== Lipids in human umbilical cord blood plasma at birth (negative-ion lipidomics) ==

Umbilical cord blood was collected at delivery from mother–infant pairs in a Michigan pregnancy cohort, and its plasma was analysed. Cord blood reflects the newborn's circulation at birth. Lipids were measured by untargeted reversed-phase LC-MS in negative-ion mode, which favours acidic lipids such as free fatty acids and ethanolamine phospholipids.

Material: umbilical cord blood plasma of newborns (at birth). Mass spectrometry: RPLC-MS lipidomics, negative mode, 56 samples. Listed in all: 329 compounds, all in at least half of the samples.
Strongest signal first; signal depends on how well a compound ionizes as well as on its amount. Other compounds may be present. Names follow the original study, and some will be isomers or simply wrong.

- FA 18:0
- FA 16:0
- FA 18:1
- FA 18:2
- LPC 16:0
- PC 34:2
- PC 36:4
- PC 38:4
- Arachidonic acid
- FA 20:0
- SM 34:1
- PC 36:3
- FAHFA 38:2
- PC 38:3
- LPC 20:4
- PE 38:4
- Cer 42:1;O2
- PC 38:6
- LPC 18:0
- LPC 18:1
- PE 38:6
- PE 36:4
- LPC 18:2
- SM 40:1
- PE P-38:6
- SM 34:2
- PE P-36:4
- PC 36:2
- PE P-38:5
- PE P-38:4
- SM 42:3
- FAHFA 36:1
- PC 34:1
- SM 42:1
- SM 42:2
- Cer 42:2;O2
- PI 38:4
- PC 38:5
- PE 40:6
- FAHFA 34:2
- SM 35:1
- PE 38:5
- SM 36:1
- SM 36:2
- FA 22:0
- FA 20:2
- SM 40:2
- PE P-40:6
- LPC 20:3
- SM 32:1
- PC 40:6
- LPE 22:6
- FAHFA 36:3
- SM 41:2
- FA 24:0
- Cer 41:1;O2
- PC 34:3
- PC 32:0
- LPE 20:4
- PC 34:0
- FA 20:1
- SM 40:0
- PC 32:1
- SM 38:1
- SM 41:1
- FA 24:1
- FAHFA 40:3
- Cer 40:0;O2
- PI 38:3
- Cer 40:1;O2
- PE 38:3
- SM 39:1
- SM 34:0
- PC 36:1
- PE P-40:4
- PE 36:3
- Cer 43:1;O2
- LPC 16:1
- FAHFA 38:4
- Cer 34:1;O2
- PE P-34:1
- FAHFA 38:3
- PE 34:2
- PC 40:5
- PE P-36:3
- PE P-40:5
- LPC 22:6
- PE 36:2
- SM 33:1
- PE 40:5
- SM 38:2
- FA 24:2
- Cer 34:0;O2
- PC 38:2
- PE P-38:3
- PC 36:5
- PC P-36:4
- FA 22:3
- Cer 41:2;O2
- SM 36:0
- PC 30:0
- FA 22:1
- PC 40:4
- LPE 16:0
- PC 40:8
- LPE 18:0
- FAHFA 40:4
- SM 42:4
- PE 40:7
- SM 43:2
- PE P-36:2
- PG 36:0
- Cer 36:1;O2
- PC P-38:4
- FAHFA 38:6
- Cer 40:2;O2
- PE 40:4
- LPE 18:2
- SM 41:0
- LPE 18:1
- FAHFA 35:0
- LPE 22:5
- PI 36:4
- PE P-40:3
- PI 40:5
- PC P-34:0
- Cer 38:1;O2
- PC P-34:1
- Cer 36:0;O2
- PC 37:4
- PE P-34:2
- PE 36:0
- Cer 39:1;O2
- SM 41:3;O2
- PE P-36:1
- LPE 20:3
- PE 36:1
- GlcCer 34:1;O2
- PC P-38:5
- FAHFA 30:2
- FAHFA 40:5
- PE P-37:4
- PC P-32:0
- PE 36:5
- FA 22:2
- PE P-42:4
- FAHFA 36:2
- SM 32:2
- SM 32:0
- LPC 22:5
- PC 40:7
- PC 37:3
- Cer 37:1;O2
- PC 32:2
- GlcCer 40:1;O2
- PC P-36:2
- PE 37:5
- PC 35:4
- PE P-39:6
- PC 37:2
- PE 32:1
- PC P-42:4
- SM 40:3
- PI 38:5
- FAHFA 39:3
- FAHFA 34:1
- PE P-42:6
- PE 40:8
- PC 42:10
- FA 24:3
- SM 44:3
- LPC 14:0
- PE 37:4
- PE 38:2
- PS 36:1
- PC 35:2
- SM 43:1
- FAHFA 32:1
- PC 38:7
- PS 34:0
- PC 34:4
- LPC 20:2
- Cer 33:1;O2
- PI 36:3
- PC P-34:2
- PI 40:6
- SM 36:3
- PI 36:2
- FAHFA 36:0
- Cer 42:0;O3
- FAHFA 40:7
- LPC 15:0
- LPC 22:4
- PG 33:0
- PC 39:4
- PC 30:1
- PE P-39:4
- PE P-38:2
- PG 36:2
- PC P-38:6
- LPC 17:1
- FAHFA 44:11
- PC 33:2
- PC 37:6
- PE 39:6
- FAHFA 34:5
- Cer 42:1;O3
- PC 31:0
- SM 39:2
- PS 38:4
- Cer 41:3;O2
- PE 38:7
- PC 33:1
- PC P-32:1
- LPC 18:3
- Cer 36:2;O2
- Cer 40:0;O3
- FAHFA 33:0
- PC P-40:6
- PC 35:3
- LPC 20:5
- PE 32:0
- Cer 42:0;O2
- Cer 38:2;O2
- SM 30:1
- FAHFA 40:6
- PE 38:1
- PE 35:0
- SM 33:0
- PI 34:1
- PC 36:6
- PC 33:0
- Cer 34:2;O2
- FAHFA 31:0
- SM 35:2
- LPE 22:4
- PE P-32:0
- PI 34:2
- FAHFA 35:4
- SM 37:1
- PC P-37:4
- PI 38:6
- PE P-32:1
- PE 37:6
- PE P-37:5
- PE P-36:5
- Cer 39:2;O2
- PG 34:1
- FAHFA 34:4
- PI 36:1
- Cer 32:1;O2
- PE P-40:2
- PC 35:1
- PE 35:1
- LPC 20:1
- PC 39:6
- PE P-37:2
- PE P-36:6
- PE 37:3
- FAHFA 36:4
- FAHFA 42:7
- PE 33:0
- PE 35:2
- PE P-37:6
- PE P-38:1
- SM 44:2
- PA 34:2
- PE P-35:1
- SM 33:2
- SM 44:1
- SM 31:1
- FAHFA 42:3
- LPE 24:0
- PE 42:10
- LPC 20:0
- PC 31:1
- PA 34:1
- PE 33:1
- FAHFA 35:2
- PE 35:4
- PA 36:4
- LPC 24:0
- Cer 42:3;O2
- PE 40:2
- SM 34:3;O2
- Cer 41:0;O3
- PG 32:0
- PE 37:2
- PE P-35:2
- PC P-35:2
- PE P-40:1
- PC 42:4
- PC P-36:5
- PA 38:6
- FAHFA 42:4
- FAHFA 32:0
- LPC 22:0
- PE 35:3
- PC 42:1
- LPE 18:3
- PE 30:0
- PE 34:4
- Cer 57:2;O2
- Cer 49:1;O2
- Cer 38:0;O3
- PG 34:2
- PE P-35:4
- PE P-34:3
- PE 32:2
- PE 36:6
- SM 36:4;O2
- PG 36:3
- PE 33:2
- PC 35:5
- PC 32:3
- PE P-32:2
- SM 28:1
- FAHFA 32:3
- PE P-34:4
- PG 32:1
- PE 34:1
- SM 30:2;O2
- PC 33:3
- Cer 34:0;O3
- Cer 51:3;O2
- PC 34:5
- PA 36:5
- PC 26:0
- PC 30:2

Free saturated and monounsaturated fatty acids dominate the signal. Arachidonic acid ranks higher here than in typical adult plasma profiles, in line with the fetal demand for long-chain polyunsaturated fatty acids. Ion intensity depends on how well each lipid class ionizes in negative mode, so ranks across classes are not relative amounts.